Metabolite composition of untreated H9c2 rat cardioblasts by GC-MS

H9c2 is a clonal cell line derived from embryonic rat heart tissue and is widely used as a model of cardiomyocytes. It also shows some skeletal-muscle-like properties. The cells were grown in high-glucose DMEM with fetal bovine serum and extracted with cold methanol-water. Metabolites were derivatized by methoximation and silylation, then identified by gas chromatography-mass spectrometry against a spectral library and quantified against an internal standard.

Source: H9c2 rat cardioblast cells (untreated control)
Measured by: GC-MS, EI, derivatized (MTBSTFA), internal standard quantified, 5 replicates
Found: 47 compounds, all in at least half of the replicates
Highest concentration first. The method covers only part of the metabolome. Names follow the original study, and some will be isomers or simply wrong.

Pyroglutamic acid
Glutamic acid
Lactic acid
Phosphoric acid
Serine
Stearic acid
Palmitic acid
Glycine
Cholesterol
Citric acid
Aspartic acid
Malic acid
Isocitric acid
Threonine
Tyrosine
Glycerol
Oleic acid
Isoleucine
Urea
Valine
Alanine
Phenylalanine
Leucine
Pantothenic acid
Proline
beta-Alanine
Erythronic acid
Succinic acid
Hypoxanthine
Glutamine
Methionine
Myristic acid
Lysine
Azelaic acid
Sarcosine
N-Acetylaspartic acid
Capric acid
Nicotinamide N-oxide
Palmitoleic acid
Fumaric acid
Cysteine
Docosahexaenoic acid
Glycolic acid
Uracil
Asparagine
2-Oxoglutaric acid
Taurine

Glutamate and its relatives N-acetylglutamate and pyroglutamate rank near the top, as do lactate, serine and glycine, together with saturated fatty acids and cholesterol. Pyroglutamate can partly form from glutamate and glutamine during derivatization, so its level may not reflect the cells alone. Glutamine ranks low despite its high level in the medium, and 2-oxoglutarate and taurine are among the least abundant compounds.